== Zyxin (ZYX) in Canis lupus ==

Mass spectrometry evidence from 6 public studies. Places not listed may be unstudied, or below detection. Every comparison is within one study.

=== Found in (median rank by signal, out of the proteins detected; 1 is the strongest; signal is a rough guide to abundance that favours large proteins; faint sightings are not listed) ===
* endothelial colony-forming cells; no. 200 of 7200 (1 study)
* SI-6 cells (Canis lupus familiaris with Influenza A virus); no. 450 of 1300 (1 study)
* MDCK cells (Canis lupus familiaris with Influenza A virus); no. 460 of 1300 (1 study)
* mammary tumor; no. 1300 of 2000 (1 study)

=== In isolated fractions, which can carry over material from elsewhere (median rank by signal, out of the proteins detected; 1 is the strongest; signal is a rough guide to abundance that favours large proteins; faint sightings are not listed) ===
* adipose-derived mesenchymal stem cells, culture medium; no. 220 of 770 (1 study)

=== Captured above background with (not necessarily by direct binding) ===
* streptavidin pull-downs from canine MDCK cells stably expressing OSBP-TurboID-HA vs streptavidin pull-downs from wild-type canine MDCK cells without TurboID; OSBP-TurboID vs wild-type cells without TurboID: 2-fold (n=3)

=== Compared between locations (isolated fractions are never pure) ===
* gastrointestinal mucus from dogs; duodenum vs stomach: quantified only in Stomach (n=2)